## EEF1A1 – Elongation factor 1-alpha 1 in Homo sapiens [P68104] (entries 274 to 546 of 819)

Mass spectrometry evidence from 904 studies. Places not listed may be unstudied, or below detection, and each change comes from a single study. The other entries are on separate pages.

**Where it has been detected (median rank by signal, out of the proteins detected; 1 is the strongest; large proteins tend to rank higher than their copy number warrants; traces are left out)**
Flp-In 293 cells: #47 of 7700 (1 study)
WI-38 cells: #27 of 2500 (1 study)
T47D cells: #38 of 4800 (5 studies, 11 to 230)
glomeruli: #32 of 3300 (2 studies, 15 to 50)
intermediate monocytes: #37 of 4100 (1 study)
stem cell-derived islets: #40 of 4700 (1 study)
liver: #40 of 4600 (16 studies, middle half 20 to 74)
pancreatic duct-like organoids: #43 of 5200 (2 studies, 6 to 80)
pancreatic stellate cells: #40 of 4200 (1 study)
OSU-CLL cells: #18 of 840 (1 study)
urinary bladder: #42 of 4600 (1 study)
aortic smooth muscle cells: #46 of 5300 (1 study)
LNCaP-abl cells: #28 of 1900 (1 study)
A549-ACE2 cells: #49 of 5700 (2 studies, 2 to 96)
synovial membrane: #54 of 7000 (1 study)
OV231 cells: #56 of 7200 (1 study)
AMO-1 cells: #48 of 5300 (1 study)
giant cell tumor of bone cells: #57 of 7000 (1 study)
iPSC-derived cardioids: #46 of 4600 (1 study)
A549-ACE2 cells (Homo sapiens with Severe acute respiratory syndrome coronavirus 2): #52 of 5700 (2 studies, 3 to 100)
EBC-1 cells: #58 of 7100 (1 study)
pericytes: #56 of 6500 (1 study)
alveoli: #26 of 1400 (1 study)
naive pluripotent stem cells: #46 of 4300 (1 study)
NBL-S cells: #44 of 3900 (1 study)
HEK293T cells (Homo sapiens with Human immunodeficiency virus 1): #21 of 880 (1 study)
Tig120 fibroblasts: #42 of 3500 (1 study)
synovial fibroblasts: #26 of 1300 (2 studies, 4 to 47)
HFFF-TERT fibroblasts: #56 of 5700 (1 study)
Huh7 cells (Homo sapiens with MERS coronavirus): #62 of 6900 (1 study)
placental villi: #43 of 3200 (1 study)
HFF cells infected with parasites (Toxoplasma gondii with Homo sapiens): #48 of 4000 (1 study)
OCI cells: #41 of 2900 (1 study)
SiHa cells: #29 of 1400 (1 study)
ACH-3P cells: #39 of 2600 (1 study)
kidney tubules: #54 of 5000 (1 study)
spleen: #44 of 3200 (1 study)
HFFF-TERT fibroblasts (Homo sapiens with Vaccinia virus): #59 of 5800 (1 study)
placental villi (Homo sapiens with Zika virus): #45 of 3200 (1 study)
osteoblasts: #67 of 7100 (1 study)
NCI-H292 cells: #36 of 2000 (1 study)
lung: #47 of 3400 (9 studies, middle half 28 to 100)
BPH1 cells: #33 of 1600 (1 study)
bone marrow mesenchymal stem cells: #62 of 5500 (2 studies)
coronary artery endothelial cells: #52 of 3900 (2 studies, 18 to 87)
U1 cells (Homo sapiens with Human immunodeficiency virus 1): #68 of 6400 (1 study)
fibroblastic foci: #44 of 2700 (1 study)
sperm: #42 of 2400 (6 studies, 13 to 110)
OKF6/TERT1 cells: #55 of 4100 (1 study)
SF188 cells: #45 of 2800 (1 study)
stratum corneum: #51 of 3500 (1 study)
cardiac organoids: #50 of 3400 (1 study)
adipocytes: #54 of 3700 (2 studies, 40 to 67)
SK-OV-3 cells: #36 of 1700 (3 studies, 11 to 66)
skeletal muscle myotubes: #51 of 3300 (1 study)
MSTO-211H spheroids: #17 of 360 (1 study)
PEO1 cells: #71 of 6300 (1 study)
tonsil: #42 of 2200 (1 study)
pericytes (Homo sapiens with Human immunodeficiency virus 1 with Severe acute respiratory syndrome coronavirus 2): #73 of 6500 (1 study)
thoracic aorta: #78 of 6800 (1 study)
pleura: #71 of 5500 (1 study)
SW1710 cells: #48 of 2500 (1 study)
skin: #52 of 2900 (9 studies, middle half 34 to 61)
HCC827 cells: #66 of 4500 (2 studies, 2 to 130)
NCM460 cells: #36 of 1300 (1 study)
SK-BR-3 cells: #75 of 5700 (2 studies, 46 to 100)
VM-Cub-1 cells: #50 of 2400 (1 study)
SNU-423 cells: #83 of 6600 (1 study)
RT-112 cells: #52 of 2600 (1 study)
intestinal organoids: #36 of 1200 (2 studies, 6 to 65)
endothelial cells: #54 of 2700 (2 studies, 9 to 99)
cartilage chondrocytes: #59 of 3100 (1 study)
articular chondrocytes: #91 of 7200 (1 study)
THP-1 macrophages (Homo sapiens with Vaccinia virus): #91 of 7200 (1 study)
SGBS preadipocytes: #55 of 2600 (1 study)
iPSC-derived cortical neurons: #80 of 5500 (2 studies, 15 to 140)
thrombus: #53 of 2300 (1 study)
trophoblast stem cells: #73 of 4400 (1 study)
temporal cortex: #81 of 5300 (1 study)
subcutaneous adipose tissue: #78 of 4800 (2 studies, 53 to 100)
ocular surface: #45 of 1600 (1 study)
ovarian clear cell carcinoma cells: #91 of 6100 (1 study)
placenta: #52 of 2000 (2 studies, 40 to 64)
CD4+ T cells: #82 of 4800 (4 studies, 34 to 97)
THP-1 cells (Homo sapiens with Mycobacterium marinum): #66 of 3100 (1 study)
tear fluid: #64 of 2700 (6 studies, 41 to 130)
pericytes (Homo sapiens with Severe acute respiratory syndrome coronavirus 2): #99 of 6500 (1 study)
retina: #80 of 4100 (2 studies, 70 to 89)
Hep3B2.1-7 cells: #100 of 6600 (1 study)
HCT-15 cells: #96 of 5900 (2 studies, 11 to 180)
embryonic stem cells: #100 of 6200 (2 studies, 21 to 180)
oocytes: #56 of 1900 (1 study)
myospheres: #64 of 2500 (1 study)
intestine: #66 of 2600 (1 study)
A673 cells: #100 of 5900 (2 studies, 2 to 210)
cortical organoids: #95 of 4800 (3 studies, 9 to 150)
cerebellum: #82 of 3600 (2 studies, 37 to 130)
breast: #82 of 3500 (4 studies, 23 to 120)
kidney: #70 of 2500 (5 studies, 34 to 95)
CD4+CCR6+ T cells: #100 of 5000 (1 study)
BT-549 cells: #110 of 5900 (4 studies, 23 to 160)
thyroid: #64 of 1900 (3 studies, 35 to 130)
craniopharyngioma: #88 of 3600 (1 study)
sonicate fluid: #77 of 2700 (1 study)
internal thoracic artery endothelial cells: #82 of 3000 (1 study)
iPSC-derived midbrain progenitor cells: #120 of 6700 (1 study)
astrocytes (Homo sapiens with Severe acute respiratory syndrome coronavirus 2): #110 of 5600 (1 study)
liver spheroids: #58 of 1500 (1 study)
MCF7-TR cells: #55 of 1300 (1 study)
anterior lens capsule: #110 of 5500 (1 study)
Flp-In T-REx 293 cells: #140 of 8300 (1 study)
adrenal gland: #120 of 5600 (2 studies, 41 to 190)
cortical plate: #80 of 2600 (1 study)
frontal cortex: #96 of 3700 (3 studies, 72 to 180)
nasal mucosa: #100 of 4000 (1 study)
vertebral bone marrow: #45 of 760 (1 study)
vertebral bone: #31 of 360 (1 study)
skin tumor: #38 of 530 (1 study)
LNCaP cells: #110 of 4000 (5 studies, 6 to 180)
NCI-H660 cells: #160 of 9500 (1 study)
hCMEC/D3 cells: #130 of 5500 (2 studies, 2 to 250)
prostate: #70 of 1600 (2 studies, 32 to 110)
chorionic villi: #49 of 770 (1 study)
hippocampus: #120 of 4200 (3 studies, 86 to 680)
anus: #95 of 2600 (1 study)
infrarenal aorta: #92 of 2300 (1 study)
proximal tubular epithelial cells: #160 of 6400 (1 study)
epidermis: #56 of 820 (2 studies, 53 to 60)
iPSC-derived neuronal cells: #170 of 7600 (1 study)
pancreatic stroma: #90 of 2000 (1 study)
parietal cortex: #120 of 3700 (1 study)
lens: #65 of 980 (1 study)
astrocytes (Homo sapiens with Human immunodeficiency virus 1 with Severe acute respiratory syndrome coronavirus 2): #160 of 5600 (1 study)
meningioma: #68 of 1100 (1 study)
blood neutrophils: #120 of 3500 (8 studies, middle half 94 to 190)
cartilage: #53 of 620 (1 study)
tubulointerstitium: #76 of 1300 (1 study)
K029A cells: #170 of 6600 (1 study)
MCF7 and T47D cells: #180 of 7400 (1 study)
iPSC-derived neural cells: #200 of 8300 (1 study)
medulla-derived Silk-Ovarioids: #52 of 580 (1 study)
cervix: #47 of 460 (1 study)
Hs 578T cells: #170 of 5600 (2 studies, 64 to 270)
middle temporal gyrus: #130 of 3200 (1 study)
skeletal muscle: #100 of 2200 (7 studies, 35 to 900)
appendix: #100 of 2000 (1 study)
uterine fluid: #110 of 2400 (1 study)
neural retina: #66 of 810 (1 study)
induced neurons: #190 of 6700 (4 studies, 3 to 1500)
cortex-derived Silk-Ovarioids: #59 of 580 (1 study)
temporal lobe: #150 of 3800 (1 study)
NB1 cells: #230 of 8300 (2 studies, 4 to 460)
sensorimotor cortex: #140 of 3200 (1 study)
mitral valve: #140 of 3000 (1 study)
occipital cortex: #160 of 3800 (1 study)
N/TERT-1 keratinocytes: #220 of 6900 (1 study)
dermis: #110 of 1800 (2 studies, 51 to 170)
mesangial cells: #220 of 6800 (1 study)
medulla oblongata: #140 of 2900 (1 study)
exhaled breath condensate (Homo sapiens with Mycobacterium tuberculosis): #44 of 240 (1 study)
glomerulus: #86 of 930 (3 studies, 42 to 110)
lung microvascular endothelial cells: #190 of 4600 (1 study)
pancreatic cancer cell lines: #180 of 3500 (1 study)
umbilical artery: #68 of 500 (1 study)
mammary gland: #94 of 950 (1 study)
breast tumor: #230 of 4700 (4 studies, 26 to 360)
hair shaft: #69 of 440 (2 studies, 55 to 83)
platelets: #200 of 3500 (3 studies, 74 to 200)
HBLAK cells: #170 of 2400 (1 study)
carotid atherosclerotic plaque: #140 of 1600 (1 study)
left ventricle: #270 of 6100 (2 studies, 85 to 460)
patient-derived tumoroids: #280 of 6600 (1 study)
sural nerve: #110 of 920 (1 study)
leukocytes: #100 of 880 (1 study)
bronchoalveolar lavage fluid: #160 of 1900 (4 studies, 47 to 200)
seminal vesicle: #150 of 1800 (1 study)
bile duct: #190 of 2800 (2 studies, 48 to 330)
hippocampal graft (Homo sapiens with Mus musculus): #320 of 7600 (1 study)
prostate tumor xenograft: #150 of 1500 (1 study)
MO3.13 cells: #170 of 1800 (2 studies, 5 to 330)
myocardium: #310 of 6000 (1 study)
ovary: #190 of 2300 (1 study)
neuroepithelial stem cells: #230 of 3200 (1 study)
articular cartilage: #250 of 3800 (2 studies, 46 to 450)
left atrium: #290 of 5300 (1 study)
cervical squamous cell carcinoma cells: #330 of 6300 (1 study)
heart: #240 of 3100 (4 studies, 78 to 420)
differentiated neurons: #250 of 3200 (1 study)
white matter: #160 of 1400 (3 studies, 65 to 160)
blood platelets: #230 of 2600 (4 studies, 160 to 480)
HFFF-TERT fibroblasts (Homo sapiens with human cytomegalovirus): #370 of 5800 (1 study)
coronary artery: #150 of 880 (1 study)
dental calculus (microbial community with Homo sapiens): #42 of 70 (1 study)
mural thrombus: #230 of 1700 (1 study)
annulus fibrosus: #55 of 100 (1 study)
right atrium: #410 of 5200 (2 studies, 260 to 560)
pancreatic cancer cells: #360 of 4000 (1 study)
skull: #330 of 3300 (1 study)
seminal plasma: #69 of 140 (1 study)
gingival crevicular fluid: #180 of 880 (1 study)
nucleus pulposus: #64 of 120 (1 study)
entorhinal cortex: #420 of 4800 (1 study)
saliva: #180 of 830 (6 studies, 39 to 620)
B-ALL cells: #290 of 1800 (1 study)
premotor cortex: #420 of 3700 (1 study)
uterosacral ligament: #210 of 870 (1 study)
buccal epithelial cells: #160 of 440 (1 study)
prefrontal cortex: #590 of 5100 (2 studies, 360 to 820)
CA1 region of hippocampus: #610 of 5300 (1 study)
interventricular septum: #620 of 5400 (1 study)
sputum: #200 of 490 (2 studies, 180 to 220)
lymph node perfusate: #340 of 1500 (1 study)
cancer-associated fibroblasts: #750 of 6700 (2 studies, 4 to 1500)
carotid artery: #190 of 370 (1 study)
urothelial tumoroids: #660 of 3800 (1 study)
urothelial tumor cells: #660 of 3700 (1 study)
wound fluid: #310 of 750 (1 study)
perirhinal cortex: #800 of 4900 (1 study)
motor cortex: #650 of 3000 (1 study)
aqueous humor: #380 of 890 (2 studies, 290 to 480)
T24 cells: #1200 of 7700 (2 studies, 5 to 2300)
vitreous humor: #350 of 600 (2 studies, 310 to 400)
blood plasma: #410 of 790 (2 studies, 250 to 570)
skeletal muscle fibers: #630 of 1800 (3 studies, 630 to 900)
left ventricle myocardium: #430 of 800 (1 study)
dental plaque (microbial community with Homo sapiens): #770 of 2500 (1 study)
surgical drain fluid: #710 of 1700 (1 study)
cancer cell lines: #1400 of 6600 (1 study)
iPSC-derived midbrain dopaminergic neurons: #2100 of 6800 (2 studies, 19 to 4200)
mammary xenograft tumor (Homo sapiens with Mus musculus): #2400 of 8100 (1 study)
heart left ventricle: #2300 of 5300 (2 studies, 220 to 4300)
BT-20 cells: #3000 of 8100 (1 study)
Calu-3 cells: #2900 of 7400 (1 study)

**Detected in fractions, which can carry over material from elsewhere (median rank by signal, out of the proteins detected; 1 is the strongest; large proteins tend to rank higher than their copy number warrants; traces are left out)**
C-33 A cells, cytoplasm: #1 of 2300 (1 study)
HEK293T cells, lysosomes: #2 of 2700 (1 study)
vascular smooth muscle cells, extracellular vesicles: #4 of 3900 (1 study)
HD-MB03 cells, nucleus: #3 of 2200 (1 study)
MEG-01 cells, secretome: #4 of 2300 (1 study)
kidney organoids, cellular fraction: #6 of 4100 (1 study)
K562 cells, NP-40-soluble fraction: #8 of 5400 (1 study)
HCT116 cells, cytoplasm: #6 of 3000 (2 studies, 5 to 7)
engineered vascular tissue, soluble extract: #10 of 8100 (1 study)
glioblastoma cells, mitochondria-associated membranes: #11 of 7500 (1 study)
PNT2 cells, membranes: #7 of 3000 (1 study)
U2OS cells, mitochondria: #6 of 2100 (1 study)
fibroblasts, organelles: #11 of 6700 (1 study)
foreskin fibroblasts, cytoplasm: #11 of 5900 (1 study)
BLaER1 cells, chromatin: #10 of 4800 (1 study)
fibroblasts, organelles (Homo sapiens with Murine respirovirus): #12 of 6700 (1 study)
HIPEC cells, extracellular vesicles (Homo sapiens with Human betaherpesvirus 5): #7 of 2300 (1 study)
PC-3 cells, extracellular vesicles: #9 of 3600 (1 study)
fibroblasts, cytosol: #12 of 6100 (1 study)
fibroblasts, cytosol (Homo sapiens with Murine respirovirus): #13 of 5900 (1 study)
HIPEC cells, extracellular vesicles: #8 of 2200 (1 study)
HEK293F cells, cytoplasm: #14 of 5700 (1 study)
MDA-MB-231 cells, sheddome supernatant: #9 of 2100 (1 study)
fetal cortex cerebroids, insoluble extracellular matrix fraction: #10 of 2500 (1 study)
engineered vascular tissue, ECM-enriched extract (guanidine): #18 of 7800 (1 study)
Expi293F cells, extracellular vesicles: #11 of 2900 (1 study)
NCCIT cells, membranes: #12 of 3400 (1 study)
fetal cortex cerebroids, soluble ECM fraction: #12 of 2800 (1 study)
breast cancer bone metastatic cells, Dact1 condensates: #8 of 1100 (1 study)
kidney organoids, extracellular matrix: #15 of 3500 (1 study)
BJ fibroblasts, protein aggregates: #10 of 1500 (1 study)
fetal cortex cerebroids, cellular CHAPS-soluble fraction: #14 of 2700 (1 study)
appendix, lysosome-enriched fraction: #13 of 2100 (1 study)
MIHA cells, extracellular vesicles: #12 of 1800 (1 study)
brain microvascular endothelial cells, extracellular vesicles (Homo sapiens with Escherichia coli): #10 of 1200 (1 study)
MT-2 cells, culture medium (Homo sapiens with human T-lymphotropic virus 1): #9 of 830 (1 study)
SK-BR-3 cells, membranes: #16 of 2500 (1 study)
virions (Human betaherpesvirus 5 with Homo sapiens): #17 of 2800 (1 study)
brain microvascular endothelial cells, extracellular vesicles: #16 of 2200 (2 studies, 3 to 29)
iPSC-derived cortical neurons, insoluble fraction: #20 of 3200 (1 study)